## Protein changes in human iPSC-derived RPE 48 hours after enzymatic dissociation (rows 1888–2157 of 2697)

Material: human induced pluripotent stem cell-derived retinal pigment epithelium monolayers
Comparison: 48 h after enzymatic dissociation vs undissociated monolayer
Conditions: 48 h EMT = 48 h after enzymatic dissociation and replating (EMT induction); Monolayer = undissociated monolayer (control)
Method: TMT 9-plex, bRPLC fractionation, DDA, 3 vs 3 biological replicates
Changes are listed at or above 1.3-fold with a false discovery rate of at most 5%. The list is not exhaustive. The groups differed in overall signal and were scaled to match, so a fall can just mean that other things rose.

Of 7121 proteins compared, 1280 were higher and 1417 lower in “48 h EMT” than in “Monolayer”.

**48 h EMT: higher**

| gene | fold | same direction in |
| --- | --- | --- |
| MYD88 | 1.4× | 3/3 |
| NTMT1 | 1.4× | 3/3 |
| CCT8 | 1.4× | 3/3 |
| PTPN12 | 1.4× | 3/3 |
| AATF | 1.4× | 3/3 |
| MARF1 | 1.4× | 3/3 |
| C1D | 1.4× | 3/3 |
| RSU1 | 1.4× | 3/3 |
| NBN | 1.4× | 3/3 |
| JPT2 | 1.4× | 3/3 |
| GEMIN5 | 1.4× | 3/3 |
| ZC3H13 | 1.4× | 3/3 |
| NME2 | 1.4× | 3/3 |
| NSDHL | 1.4× | 3/3 |
| HNRNPDL | 1.4× | 3/3 |
| PRKCA | 1.4× | 3/3 |
| MINK1 | 1.4× | 3/3 |
| ELAC2 | 1.4× | 3/3 |
| TRMT112 | 1.4× | 3/3 |
| TMCO3 | 1.4× | 3/3 |
| ARPC1B | 1.4× | 3/3 |
| LEO1 | 1.4× | 3/3 |
| EIF2A | 1.4× | 3/3 |
| MYL12B/MYL12A | 1.4× | 3/3 |
| TXNL1 | 1.4× | 3/3 |
| SLC4A1AP | 1.4× | 3/3 |
| SLC7A6OS | 1.4× | 3/3 |
| PARP14 | 1.4× | 3/3 |
| MEMO1 | 1.4× | 3/3 |
| NLE1 | 1.4× | 3/3 |
| TSEN2 | 1.4× | 3/3 |
| DIS3 | 1.4× | 3/3 |
| NPHP3 | 1.4× | 3/3 |
| LACTB | 1.4× | 3/3 |
| R3HDM1 | 1.4× | 3/3 |
| TUBB8 | 1.4× | 3/3 |
| NCL | 1.4× | 3/3 |
| INPP5F | 1.4× | 3/3 |
| PRMT3 | 1.4× | 3/3 |
| TPM3 | 1.4× | 3/3 |
| SNX24 | 1.4× | 3/3 |
| TIMM23/TIMM23B | 1.4× | 3/3 |
| SPTLC2 | 1.4× | 3/3 |
| OCIAD2 | 1.4× | 3/3 |
| CSNK2B | 1.4× | 3/3 |
| EEF1D | 1.4× | 3/3 |
| HSPA8 | 1.4× | 3/3 |
| G6PD | 1.4× | 3/3 |
| CBX3 | 1.4× | 3/3 |
| UGDH | 1.4× | 3/3 |
| TMF1 | 1.4× | 3/3 |
| OAS3 | 1.4× | 3/3 |
| PARVA | 1.4× | 3/3 |
| EIF3L | 1.4× | 3/3 |
| OSBPL3 | 1.4× | 3/3 |
| SMG6 | 1.4× | 3/3 |
| EPS8 | 1.4× | 3/3 |
| CSTF2 | 1.4× | 3/3 |
| ILKAP | 1.4× | 3/3 |
| TELO2 | 1.4× | 3/3 |
| ARHGAP23 | 1.4× | 3/3 |
| DHX29 | 1.4× | 3/3 |
| MSN | 1.4× | 3/3 |
| EIF3E | 1.4× | 3/3 |
| RUVBL2 | 1.4× | 3/3 |
| UEVLD | 1.4× | 3/3 |
| RPP14 | 1.4× | 3/3 |
| PGGT1B | 1.4× | 3/3 |
| MPG | 1.4× | 3/3 |
| WBP4 | 1.4× | 3/3 |
| MVB12A | 1.4× | 3/3 |
| PLOD3 | 1.4× | 3/3 |
| PSMG2 | 1.4× | 3/3 |
| RASA3 | 1.4× | 3/3 |
| RPL37 | 1.4× | 3/3 |
| UBL7 | 1.4× | 3/3 |
| F3 | 1.4× | 3/3 |
| FUS | 1.4× | 3/3 |
| BICD2 | 1.4× | 3/3 |
| ARNT | 1.4× | 3/3 |
| RPLP2 | 1.4× | 3/3 |
| ZFHX3 | 1.4× | 3/3 |
| SYAP1 | 1.4× | 3/3 |
| CUEDC2 | 1.4× | 3/3 |
| PFAS | 1.4× | 3/3 |
| SURF6 | 1.4× | 3/3 |
| PALLD | 1.4× | 3/3 |
| YWHAQ | 1.4× | 3/3 |
| NSMCE1 | 1.4× | 3/3 |
| ZCRB1 | 1.4× | 3/3 |
| CCDC85C | 1.4× | 3/3 |
| NAV1 | 1.4× | 3/3 |
| CGNL1 | 1.4× | 3/3 |
| SMARCAD1 | 1.4× | 3/3 |
| RAB11FIP5 | 1.4× | 3/3 |
| GTF2H2C/GTF2H2 | 1.4× | 3/3 |
| GOLM1 | 1.4× | 3/3 |
| NUDCD3 | 1.4× | 3/3 |
| EXOSC10 | 1.4× | 3/3 |
| BOLA2 | 1.4× | 3/3 |
| VPS37B | 1.4× | 3/3 |
| SLC35F2 | 1.4× | 3/3 |
| SF3B6 | 1.4× | 3/3 |
| ABCF3 | 1.4× | 3/3 |
| UBA52 | 1.4× | 3/3 |
| CLIP1 | 1.4× | 3/3 |
| RPAP2 | 1.4× | 3/3 |
| CCT3 | 1.4× | 3/3 |
| NSMCE4A | 1.4× | 3/3 |
| RPS4X | 1.4× | 3/3 |
| TSR1 | 1.4× | 3/3 |
| REXO4 | 1.4× | 3/3 |
| ARHGAP18 | 1.4× | 3/3 |
| RRP1 | 1.4× | 3/3 |
| POLR2G | 1.4× | 3/3 |
| NKRF | 1.4× | 3/3 |
| CHLSN | 1.4× | 3/3 |
| ERCC2 | 1.4× | 3/3 |
| UBE2M | 1.4× | 3/3 |
| AUP1 | 1.4× | 3/3 |
| GCN1 | 1.4× | 3/3 |
| RNGTT | 1.4× | 3/3 |
| OSBPL9 | 1.4× | 3/3 |
| PPID | 1.4× | 3/3 |
| TNFRSF12A | 1.4× | 3/3 |
| ABCB4 | 1.4× | 3/3 |
| ANAPC1 | 1.4× | 3/3 |
| DPH2 | 1.3× | 3/3 |
| RPS16 | 1.3× | 3/3 |
| PIH1D1 | 1.3× | 3/3 |
| SLC20A1 | 1.3× | 3/3 |
| FILIP1L | 1.3× | 3/3 |
| MINPP1 | 1.3× | 3/3 |
| FNDC3A | 1.3× | 3/3 |
| LOXL2 | 1.3× | 3/3 |

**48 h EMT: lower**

| gene | fold | same direction in |
| --- | --- | --- |
| COQ7 | 1.4× | 3/3 |
| RAB6B | 1.4× | 3/3 |
| CYB5R1 | 1.4× | 3/3 |
| MTX3 | 1.4× | 3/3 |
| ATP5F1B | 1.4× | 3/3 |
| NDUFB7 | 1.4× | 3/3 |
| GGACT | 1.4× | 3/3 |
| ATP5F1A | 1.4× | 3/3 |
| ACAA2 | 1.4× | 3/3 |
| ELMOD2 | 1.4× | 3/3 |
| APOL2 | 1.4× | 3/3 |
| LIMCH1 | 1.4× | 3/3 |
| PI4KA | 1.4× | 3/3 |
| MLYCD | 1.4× | 3/3 |
| COL1A1 | 1.4× | 3/3 |
| LIN7C | 1.4× | 3/3 |
| OSBP2 | 1.4× | 3/3 |
| MYL1 | 1.4× | 3/3 |
| UQCRB | 1.4× | 3/3 |
| PHYKPL | 1.4× | 3/3 |
| PRMT2 | 1.4× | 3/3 |
| SSX2IP | 1.4× | 3/3 |
| NDUFC2/NDUFC2-KCTD14 | 1.4× | 3/3 |
| PTS | 1.4× | 3/3 |
| SULT1C2 | 1.4× | 3/3 |
| LPCAT3 | 1.4× | 3/3 |
| NIPSNAP2 | 1.4× | 3/3 |
| CHCHD6 | 1.4× | 3/3 |
| PTGR3 | 1.4× | 3/3 |
| NDUFA7 | 1.4× | 3/3 |
| CMPK2 | 1.4× | 3/3 |
| CYB5A | 1.4× | 3/3 |
| ATP5MF | 1.4× | 3/3 |
| TMED10 | 1.4× | 3/3 |
| TOLLIP | 1.4× | 3/3 |
| MMP14 | 1.4× | 3/3 |
| PHGDH | 1.4× | 3/3 |
| TXNRD2 | 1.4× | 3/3 |
| NDUFS2 | 1.4× | 3/3 |
| SUOX | 1.4× | 3/3 |
| COL3A1 | 1.4× | 3/3 |
| RAB2B | 1.4× | 3/3 |
| FCHO1 | 1.4× | 3/3 |
| LRRN2 | 1.4× | 3/3 |
| FAM171A2 | 1.4× | 3/3 |
| H3-3A | 1.4× | 3/3 |
| TBC1D9B | 1.4× | 3/3 |
| COQ8A | 1.4× | 3/3 |
| CIC | 1.4× | 3/3 |
| DYNLL2 | 1.4× | 3/3 |
| STX12 | 1.4× | 3/3 |
| HDGFL3 | 1.4× | 3/3 |
| FAM162A | 1.4× | 3/3 |
| HGSNAT | 1.4× | 3/3 |
| NDUFS1 | 1.4× | 3/3 |
| NNT | 1.4× | 3/3 |
| LNPK | 1.4× | 3/3 |
| RENBP | 1.4× | 3/3 |
| FUOM | 1.4× | 3/3 |
| PDK3 | 1.4× | 3/3 |
| PSAT1 | 1.4× | 3/3 |
| WDR81 | 1.4× | 3/3 |
| CACNB2 | 1.4× | 3/3 |
| VDAC3 | 1.4× | 3/3 |
| TBC1D14 | 1.4× | 3/3 |
| ABCC1 | 1.4× | 3/3 |
| GSTZ1 | 1.4× | 3/3 |
| MTARC1 | 1.4× | 3/3 |
| TMED1 | 1.4× | 3/3 |
| MCEE | 1.4× | 3/3 |
| TMEM17 | 1.4× | 3/3 |
| NDUFB10 | 1.4× | 3/3 |
| GRN | 1.4× | 3/3 |
| GALM | 1.4× | 3/3 |
| HPS4 | 1.4× | 3/3 |
| HACD1 | 1.4× | 3/3 |
| BLOC1S2 | 1.4× | 3/3 |
| VAC14 | 1.4× | 3/3 |
| CTSC | 1.4× | 3/3 |
| IBA57 | 1.4× | 3/3 |
| TMOD2 | 1.4× | 3/3 |
| SMC1B | 1.4× | 3/3 |
| PHF1 | 1.4× | 3/3 |
| HDAC11 | 1.4× | 3/3 |
| DMAC2L | 1.4× | 3/3 |
| GSDME | 1.4× | 3/3 |
| GATD3 | 1.4× | 3/3 |
| PAN2 | 1.4× | 3/3 |
| GOT2 | 1.4× | 3/3 |
| ATP5PD | 1.4× | 3/3 |
| H1-10 | 1.4× | 3/3 |
| STARD3NL | 1.4× | 3/3 |
| HINT2 | 1.4× | 3/3 |
| H1-2 | 1.4× | 3/3 |
| MLPH | 1.4× | 3/3 |
| GLS2 | 1.4× | 3/3 |
| AK1 | 1.4× | 3/3 |
| BACE2 | 1.4× | 3/3 |
| LRRN1 | 1.4× | 3/3 |
| CNP | 1.4× | 3/3 |
| VPS13C | 1.4× | 3/3 |
| CLSTN1 | 1.4× | 3/3 |
| SLC25A10 | 1.4× | 3/3 |
| LDB1 | 1.4× | 3/3 |
| ARHGAP1 | 1.4× | 3/3 |
| AKR7A2 | 1.4× | 3/3 |
| BLVRB | 1.4× | 3/3 |
| SNX4 | 1.4× | 3/3 |
| DYNLT3 | 1.4× | 3/3 |
| OXR1 | 1.4× | 3/3 |
| DGAT1 | 1.4× | 3/3 |
| PLXNB1 | 1.4× | 3/3 |
| TMEM63A | 1.4× | 3/3 |
| FRMD5 | 1.4× | 3/3 |
| COQ9 | 1.4× | 3/3 |
| NDUFB5 | 1.4× | 3/3 |
| PNPLA4 | 1.4× | 3/3 |
| NDUFB3 | 1.4× | 3/3 |
| NDUFB9 | 1.4× | 3/3 |
| PTPRA | 1.4× | 3/3 |
| HID1 | 1.4× | 3/3 |
| FBXW9 | 1.4× | 3/3 |
| SMARCA2 | 1.4× | 3/3 |
| GRHPR | 1.4× | 3/3 |
| HSDL1 | 1.4× | 3/3 |
| SH3GL2 | 1.4× | 3/3 |
| BCAP29 | 1.4× | 3/3 |
| MRAS | 1.4× | 3/3 |
| NDUFV1 | 1.4× | 3/3 |
| TMEM30A | 1.4× | 3/3 |
| DLG3 | 1.4× | 3/3 |
| CPNE5/CPNE9 | 1.4× | 3/3 |
| FBXL2 | 1.4× | 3/3 |
| AK3 | 1.4× | 3/3 |
| P4HTM | 1.4× | 3/3 |